# A0A131Y681 Putative casein kinase substrate phosphoprotein pp28, Ixodes ricinus

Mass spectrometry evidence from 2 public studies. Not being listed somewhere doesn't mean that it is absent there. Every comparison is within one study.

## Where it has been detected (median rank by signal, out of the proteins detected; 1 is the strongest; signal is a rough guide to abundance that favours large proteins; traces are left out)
* midgut | rank 450 of 740 (2 studies, 240 to 650)

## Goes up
* 4 days after detachment vs unfed [midgut of adult female Ixodes ricinus ticks]: 2.5-fold (n=3)
* 6 days after detachment vs unfed [midgut of adult female Ixodes ricinus ticks]: 4.5-fold (n=3)
* 11 days after detachment vs unfed [midgut of adult female Ixodes ricinus ticks]: 3.2-fold (n=3)